== Non-crosslinked proteins (OOPS organic phase) of uninduced mouse iKras pancreatic cancer cells (1 to 291 of 2627) ==

Pancreatic ductal adenocarcinoma cells from a mouse model with doxycycline-inducible Kras G12D were grown without doxycycline, leaving mutant Kras off. After UV-C crosslinking, the cells were extracted by orthogonal organic phase separation (OOPS). Proteins not crosslinked to RNA partition into the phenol-rich organic phase analysed here, while RNA-bound proteins go to the interface.

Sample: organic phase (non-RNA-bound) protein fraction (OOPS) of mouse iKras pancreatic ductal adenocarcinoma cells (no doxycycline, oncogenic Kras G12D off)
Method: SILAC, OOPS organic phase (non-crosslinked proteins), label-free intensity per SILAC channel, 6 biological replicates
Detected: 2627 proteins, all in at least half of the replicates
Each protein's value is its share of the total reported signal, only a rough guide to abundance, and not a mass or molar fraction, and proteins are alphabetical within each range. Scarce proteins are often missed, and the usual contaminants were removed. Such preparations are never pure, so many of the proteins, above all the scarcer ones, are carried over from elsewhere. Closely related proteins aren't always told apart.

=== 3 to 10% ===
Actg1 (Actin, cytoplasmic 2) [P63260]
Ahnak (AHNAK nucleoprotein) [E9Q616]

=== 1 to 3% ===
Eno1 (Alpha-enolase) [P17182]
H2bc18/H2bc4/H2bc9/… (Histone H2B type 2-B) [Q64525]
Krt18 (Keratin, type I cytoskeletal 18) [P05784]
Krt8 (Keratin, type II cytoskeletal 8) [P11679]
Lgals1 (Galectin-1) [P16045]
Myh9 (Myosin-9) [Q8VDD5]
Ppia (Peptidyl-prolyl cis-trans isomerase A) [P17742]
Tpm3 (Tropomyosin alpha-3 chain) [Q8C7C3]
Vim (Vimentin) [P20152]
Ywhaz (14-3-3 protein zeta/delta) [P63101]

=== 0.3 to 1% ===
Actn1 (Alpha-actinin-1) [Q7TPR4]
Anxa1 (Annexin A1) [P10107]
Anxa2 (Annexin A2) [P07356]
Anxa3 (Annexin A3) [O35639]
Anxa5 (Annexin A5) [P48036]
Atp5f1a (ATP synthase F(1) complex subunit alpha, mitochondrial) [Q03265]
Atp5f1b (ATP synthase F(1) complex catalytic subunit beta, mitochondrial) [P56480]
Cald1 (Caldesmon 1) [Q8VCQ8]
Cfl1 (Cofilin-1) [P18760]
Eef1a1 (Elongation factor 1-alpha 1) [P10126]
Eef2 (Elongation factor 2) [P58252]
Flna (Filamin-A) [Q8BTM8]
Flnb (Filamin-B) [Q80X90]
Gapdh (Glyceraldehyde-3-phosphate dehydrogenase) [P16858]
H1-3 (Histone H1.3) [P43277]
H1-5 (Histone H1.5) [P43276]
H2ac12/Hist1h2af (Histone H2A type 1-H) [Q8CGP6]
H3c2 (Histone H3.2) [P84228]
H4c1 (Histone H4) [P62806]
Hist2h2aa1 (Histone H2A type 2-A) [Q6GSS7]
Hnrnpa1 (Heterogeneous nuclear ribonucleoprotein A1) [P49312]
Hnrnpa2b1 (Heterogeneous nuclear ribonucleoproteins A2/B1) [O88569]
Hnrnpa3 (Heterogeneous nuclear ribonucleoprotein A3) [Q8BG05]
Hnrnpm (Heterogeneous nuclear ribonucleoprotein M) [Q9D0E1]
Hsp90ab1 (Heat shock protein HSP 90-beta) [P11499]
Hspa5 (Endoplasmic reticulum chaperone BiP) [P20029]
Hspa8 (Heat shock cognate 71 kDa protein) [P63017]
Hspa9 (Stress-70 protein, mitochondrial) [P38647]
Hspd1 (60 kDa heat shock protein, mitochondrial) [P63038]
Hspe1 (10 kDa heat shock protein, mitochondrial) [Q64433]
Krt19 (Keratin, type I cytoskeletal 19) [P19001]
Krt7 (Keratin, type II cytoskeletal 7) [Q9DCV7]
Lmna (Prelamin-A/C) [P48678]
Msn (Moesin) [P26041]
Myl6 (Myosin light polypeptide 6) [Q60605]
Npm1 (Nucleophosmin) [Q61937]
Pdia3 (Protein disulfide-isomerase A3) [P27773]
Pgk1 (Phosphoglycerate kinase 1) [P09411]
Phgdh (D-3-phosphoglycerate dehydrogenase) [Q61753]
Pkm (Pyruvate kinase PKM) [P52480]
Plec (Plectin) [Q9QXS1]
Rbm3 (RNA-binding protein 3) [O89086]
Rps21 (Small ribosomal subunit protein eS21) [Q9CQR2]
Tagln2 (Transgelin-2) [Q9WVA4]
Tkt (Transketolase) [P40142]
Tmsb10 (Thymosin beta-10) [Q6ZWY8]
Tmsb4x (Thymosin beta-4) [P20065]
Tpm1 (Tropomyosin 1, alpha) [E9Q456]
Tpm4 (Tropomyosin alpha-4 chain) [Q6IRU2]
Tuba1b (Tubulin alpha-1B chain) [P05213]
Tubb5 (Tubulin beta-5 chain) [P99024]
Vcp (Transitional endoplasmic reticulum ATPase) [Q01853]
Ywhaq (14-3-3 protein theta) [P68254]

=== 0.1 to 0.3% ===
Actb (Actin, cytoplasmic 1) [P60710]
Aldh2 (Aldehyde dehydrogenase, mitochondrial) [P47738]
Aldoa (Fructose-bisphosphate aldolase A) [P05064]
Alyref/Alyref2 (THO complex subunit 4) [O08583]
Anxa4 (Annexin A4) [P97429]
Atp5pd (ATP synthase peripheral stalk subunit d, mitochondrial) [Q9DCX2]
Calm1 (Calmodulin) [Q3UKW2]
Cct2 (T-complex protein 1 subunit beta) [P80314]
Cct5 (T-complex protein 1 subunit epsilon) [P80316]
Cd2ap (CD2-associated protein) [Q9JLQ0]
Cdv3 (Protein CDV3) [Q4VAA2]
Clta (Clathrin light chain) [B1AWE0]
Cltc (Clathrin heavy chain 1) [Q68FD5]
Cnn3 (Calponin-3) [Q9DAW9]
Coro1b (Coronin-1B) [Q9WUM3]
Cox5a (Cytochrome c oxidase subunit 5A, mitochondrial) [P12787]
Ctnna1 (Catenin alpha-1) [P26231]
Ctnnd1 (Catenin delta-1) [P30999]
Dpysl2 (Dihydropyrimidinase-related protein 2) [O08553]
Eef1b (Elongation factor 1-beta) [O70251]
Eef1d (Elongation factor 1-delta) [P57776]
Eef1g (Elongation factor 1-gamma) [Q9D8N0]
Eif3a (Eukaryotic translation initiation factor 3 subunit A) [P23116]
Eif4a1 (Eukaryotic initiation factor 4A-I) [P60843]
Eif4b (Eukaryotic translation initiation factor 4B) [Q8BGD9]
Eif4h (Eukaryotic translation initiation factor 4H) [Q9WUK2]
Eif5a/Eif5a2 (Eukaryotic translation initiation factor 5A-1) [P63242]
Ezr (Ezrin) [P26040]
Fabp5 (Fatty acid-binding protein 5) [Q05816]
Fasn (Fatty acid synthase) [P19096]
Fau (Ubiquitin-like FUBI-ribosomal protein eS30 fusion protein) [P62862]
Gm20390 (Nucleoside diphosphate kinase) [E9PZF0]
H1-4 (Histone H1.4) [P43274]
Hint1 (Adenosine 5'-monophosphoramidase HINT1) [P70349]
Hnrnpk (Heterogeneous nuclear ribonucleoprotein K) [P61979]
Hnrnpu (Heterogeneous nuclear ribonucleoprotein U) [Q8VEK3]
Hsp90aa1 (Heat shock protein HSP 90-alpha) [P07901]
Hsp90b1 (Endoplasmin) [P08113]
Hspb1 (Heat shock protein beta-1) [P14602]
Jpt1 (Jupiter microtubule associated homolog 1) [P97825]
Lad1 (Ladinin-1) [P57016]
Lasp1 (LIM and SH3 domain protein 1) [Q61792]
Ldha (L-lactate dehydrogenase A chain) [P06151]
Lgals2 (Galectin-2) [Q9CQW5]
Lgals3 (Galectin-3) [P16110]
Lrrc59 (Leucine-rich repeat-containing protein 59) [Q922Q8]
Map4 (Microtubule-associated protein 4) [P27546]
Mdh2 (Malate dehydrogenase, mitochondrial) [P08249]
Myl12b (Myosin regulatory light chain 12B) [Q3THE2]
P4hb (Protein disulfide-isomerase) [P09103]
Pdlim1 (PDZ and LIM domain protein 1) [O70400]
Pfdn1 (Prefoldin subunit 1) [Q9CWM4]
Pfn1 (Profilin-1) [P62962]
Pgam1 (Phosphoglycerate mutase 1) [Q9DBJ1]
Phb1 (Prohibitin 1) [P67778]
Prdx1 (Peroxiredoxin-1) [P35700]
Psma1 (Proteasome subunit alpha type-1) [Q9R1P4]
Rpl12 (Large ribosomal subunit protein uL11) [P35979]
Rpl13 (Large ribosomal subunit protein eL13) [P47963]
Rpl23a (Large ribosomal subunit protein uL23) [P62751]
Rpl4 (Large ribosomal subunit protein uL4) [Q9D8E6]
Rpl6 (Large ribosomal subunit protein eL6) [P47911]
Rpl7 (Large ribosomal subunit protein uL30) [P14148]
Rplp1 (Large ribosomal subunit protein P1) [P47955]
Rplp2 (Large ribosomal subunit protein P2) [P99027]
Rps12 (Small ribosomal subunit protein eS12) [P63323]
Rps16 (Small ribosomal subunit protein uS9) [P14131]
Rps19 (Small ribosomal subunit protein eS19) [Q9CZX8]
Rps27a (Ubiquitin-ribosomal protein eS31 fusion protein) [P62983]
Rps28 (Small ribosomal subunit protein eS28) [P62858]
Rps3a (Small ribosomal subunit protein eS1) [P97351]
Rps4x (Small ribosomal subunit protein eS4) [P62702]
Rps7 (Small ribosomal subunit protein eS7) [P62082]
Rps8 (Small ribosomal subunit protein eS8) [P62242]
Rpsa (Small ribosomal subunit protein uS2) [P14206]
S100a11 (Protein S100-A11) [P50543]
S100a6 (Protein S100-A6) [P14069]
Sarnp (SAP domain-containing ribonucleoprotein) [Q9D1J3]
Septin9 (Septin-9) [Q80UG5]
Serbp1 (SERPINE1 mRNA-binding protein 1) [Q9CY58]
Sfpq (Splicing factor, proline- and glutamine-rich) [Q8VIJ6]
Snd1 (Staphylococcal nuclease domain-containing protein 1) [Q78PY7]
Sod1 (Superoxide dismutase [Cu-Zn]) [P08228]
Stip1 (Stress-induced-phosphoprotein 1) [Q60864]
Stmn1 (Stathmin) [P54227]
Tln1 (Talin-1) [P26039]
Tpi1 (Triosephosphate isomerase) [P17751]
Trim28 (Transcription intermediary factor 1-beta) [Q62318]
Tubb4b (Tubulin beta-4B chain) [P68372]
Ugdh (UDP-glucose 6-dehydrogenase) [O70475]
Vcl (Vinculin) [Q64727]
Ywhab (14-3-3 protein beta/alpha) [Q9CQV8]
Ywhag (14-3-3 protein gamma) [P61982]
Ywhah (14-3-3 protein eta) [P68510]
Zyx (Zyxin) [Q62523]

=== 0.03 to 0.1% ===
Acaa1a/Acaa1b (3-ketoacyl-CoA thiolase A, peroxisomal) [Q921H8]
Aco2 (Aconitate hydratase, mitochondrial) [Q99KI0]
Acta1/Actc1/Actg2/… (Actin, alpha skeletal muscle) [P68134]
Actn4 (Alpha-actinin-4) [P57780]
Ahcy (Adenosylhomocysteinase) [P50247]
Aimp1 (Aminoacyl tRNA synthase complex-interacting multifunctional protein 1) [P31230]
Arhgdia (Rho GDP-dissociation inhibitor 1) [Q99PT1]
Arhgef2 (Rho guanine nucleotide exchange factor 2) [Q60875]
Atic (Bifunctional purine biosynthesis protein ATIC) [Q9CWJ9]
Atp1a1 (Sodium/potassium-transporting ATPase subunit alpha-1) [Q8VDN2]
Btf3 (Transcription factor BTF3) [Q64152]
Cap1 (Adenylyl cyclase-associated protein 1) [P40124]
Capg (Macrophage-capping protein) [P24452]
Capza1 (F-actin-capping protein subunit alpha-1) [P47753]
Cct3 (T-complex protein 1 subunit gamma) [P80318]
Cct4 (T-complex protein 1 subunit delta) [P80315]
Cct6a (T-complex protein 1 subunit zeta) [P80317]
Cct7 (T-complex protein 1 subunit eta) [P80313]
Cct8 (T-complex protein 1 subunit theta) [P42932]
Cd99 (CD99 antigen) [Q8VCN6]
Clic1 (Chloride intracellular channel protein 1) [Q9Z1Q5]
Cltb (Clathrin light chain B) [Q6IRU5]
Cnbp (CCHC-type zinc finger nucleic acid binding protein) [P53996]
Cox6b1 (Cytochrome c oxidase subunit 6B1) [P56391]
Csrp1 (Cysteine and glycine-rich protein 1) [P97315]
Cttn (Src substrate cortactin) [Q60598]
Ddx3x/D1Pas1 (ATP-dependent RNA helicase DDX3X) [Q62167]
Ddx5 (Probable ATP-dependent RNA helicase DDX5) [Q61656]
Dpysl3 (Dihydropyrimidinase-like 3) [E9PWE8]
Dync1h1 (Cytoplasmic dynein 1 heavy chain 1) [Q9JHU4]
Dynlrb1 (Dynein light chain roadblock-type 1) [P62627]
Efhd2 (EF-hand domain-containing protein D2) [Q9D8Y0]
Eif1 (Eukaryotic translation initiation factor 1) [P48024]
Eif4g1 (Eukaryotic translation initiation factor 4 gamma 1) [Q6NZJ6]
Erh (Enhancer of rudimentary homolog) [P84089]
Fdps (Farnesyl pyrophosphate synthase) [Q920E5]
G3bp1 (Ras GTPase-activating protein-binding protein 1) [P97855]
Gdi2 (Rab GDP dissociation inhibitor beta) [Q61598]
Gsn (Gelsolin) [P13020]
H1-1 (Histone H1.1) [P43275]
H1-2 (Histone H1.2) [P15864]
H2az2/H2az1 (Histone H2A.V) [Q3THW5]
Hdgf (Hepatoma-derived growth factor) [P51859]
Hmga2 (High mobility group AT-hook 2) [Q6NSP9]
Hnrnpab (Heterogeneous nuclear ribonucleoprotein A/B) [Q99020]
Hspa4 (Heat shock 70 kDa protein 4) [Q61316]
Hsph1 (Heat shock protein 105 kDa) [Q61699]
Iqgap1 (Ras GTPase-activating-like protein IQGAP1) [Q9JKF1]
Khsrp (Far upstream element-binding protein 2) [Q3U0V1]
Kif5b (Kinesin-1 heavy chain) [Q61768]
Kpnb1 (Importin subunit beta-1) [P70168]
Lima1 (LIM domain and actin-binding protein 1) [Q9ERG0]
Lmnb1 (Lamin-B1) [P14733]
Lmo7 (Lmo7 protein) [B7ZN52]
Lpp (Lipoma-preferred partner homolog) [Q8BFW7]
Mif (Macrophage migration inhibitory factor) [P34884]
Mybbp1a (Myb-binding protein 1A) [Q7TPV4]
Myof (Myoferlin) [Q69ZN7]
Naca (Nascent polypeptide-associated complex subunit alpha) [Q60817]
Ncl (Nucleolin) [P09405]
Nherf1 (Na(+)/H(+) exchange regulatory cofactor NHE-RF1) [P70441]
Nono (Non-POU domain-containing octamer-binding protein) [Q99K48]
Numa1 (Nuclear mitotic apparatus protein 1) [E9Q7G0]
Pabpc1 (Polyadenylate-binding protein 1) [P29341]
Pdcd5 (Programmed cell death protein 5) [P56812]
Pdlim5 (PDZ and LIM domain protein 5) [Q8CI51]
Pdlim7 (PDZ and LIM domain protein 7) [Q3TJD7]
Pebp1 (Phosphatidylethanolamine-binding protein 1) [P70296]
Pfdn2 (Prefoldin subunit 2) [O70591]
Plin3 (Perilipin-3) [Q9DBG5]
Prdx2 (Peroxiredoxin-2) [Q61171]
Prdx5 (Peroxiredoxin-5, mitochondrial) [P99029]
Prdx6 (Peroxiredoxin-6) [O08709]
Prpf19 (Pre-mRNA-processing factor 19) [Q99KP6]
Ptbp1 (Polypyrimidine tract-binding protein 1) [P17225]
Pym1 (Partner of Y14 and mago) [Q8CHP5]
Qdpr (Dihydropteridine reductase) [Q8BVI4]
Rack1 (Small ribosomal subunit protein RACK1) [P68040]
Ran (GTP-binding nuclear protein Ran) [P62827]
Ranbp1 (Ran-specific GTPase-activating protein) [P34022]
Rnh1 (Ribonuclease inhibitor) [Q91VI7]
Rpl10a (Large ribosomal subunit protein uL1) [P53026]
Rpl11 (Large ribosomal subunit protein uL5) [Q9CXW4]
Rpl13a (Large ribosomal subunit protein uL13) [P19253]
Rpl14 (Large ribosomal subunit protein eL14) [Q9CR57]
Rpl17 (Large ribosomal subunit protein uL22) [Q9CPR4]
Rpl18a (Large ribosomal subunit protein eL20) [P62717]
Rpl24 (Large ribosomal subunit protein eL24) [Q8BP67]
Rpl26 (Large ribosomal subunit protein uL24) [P61255]
Rpl27a (Large ribosomal subunit protein uL15) [P14115]
Rpl29 (Large ribosomal subunit protein eL29) [P47915]
Rpl3 (Large ribosomal subunit protein uL3) [P27659]
Rpl5 (Large ribosomal subunit protein uL18) [P47962]
Rpl7a (Large ribosomal subunit protein eL8) [P12970]
Rps11 (Small ribosomal subunit protein uS17) [P62281]
Rps14 (Small ribosomal subunit protein uS11) [P62264]
Rps15a (Small ribosomal subunit protein uS8) [P62245]
Rps17 (Small ribosomal subunit protein eS17) [P63276]
Rps20 (Small ribosomal subunit protein uS10) [P60867]
Rps29 (Small ribosomal subunit protein uS14) [P62274]
Rps3 (Small ribosomal subunit protein uS3) [P62908]
Rps6 (Small ribosomal subunit protein eS6) [P62754]
Rps9 (Small ribosomal subunit protein uS4) [Q6ZWN5]
Septin2 (Septin-2) [P42208]
Serpinh1 (Serpin H1) [P19324]
Sf1 (Splicing factor 1) [Q64213]
Slc25a4 (ADP/ATP translocase 1) [P48962]
Slc25a5 (ADP/ATP translocase 2) [P51881]
Sorbs2 (Sorbin and SH3 domain-containing protein 2) [Q3UTJ2]
Sptan1 (Spectrin alpha chain, non-erythrocytic 1) [P16546]
Sptbn1 (Spectrin beta chain, non-erythrocytic 1) [Q62261]
St13 (Hsc70-interacting protein) [Q99L47]
Taldo1 (Transaldolase) [Q93092]
Tbca (Tubulin-specific chaperone A) [P48428]
Tfg (PB1 domain-containing protein) [Q9D828]
Timm8a1 (Mitochondrial import inner membrane translocase subunit Tim8 A) [Q9WVA2]
Tmod3 (Tropomodulin-3) [Q9JHJ0]
Tnks1bp1 (182 kDa tankyrase-1-binding protein) [P58871]
Tpd52l2 (Tumor protein D52-like 2) [Q8BKP1]
Tpt1 (Translationally-controlled tumor protein) [P63028]
Twf1 (Twinfilin-1) [Q91YR1]
Txn (Thioredoxin) [P10639]
Uba1 (Ubiquitin-like modifier-activating enzyme 1) [Q02053]
Ube2v1 (Ubiquitin-conjugating enzyme E2 variant 1) [Q9CZY3]
Ubxn1 (UBX domain-containing protein 1) [Q922Y1]
Uchl1 (Ubiquitin carboxyl-terminal hydrolase isozyme L1) [Q9R0P9]
Vars1 (Valine--tRNA ligase) [Q9Z1Q9]
Vat1 (Synaptic vesicle membrane protein VAT-1 homolog) [Q62465]
Vbp1 (Prefoldin subunit 3) [P61759]
Vdac1 (Non-selective voltage-gated ion channel VDAC1) [Q60932]
Ywhae (14-3-3 protein epsilon) [P62259]

Cytoskeletal proteins (actin, Myh9, vimentin, tropomyosin, filamin), glycolytic enzymes, chaperones and histones dominate the top. Keratins 8, 18 and 7 reflect the epithelial ductal origin of the cells. Some hnRNPs still appear, since partitioning between the phases is not absolute.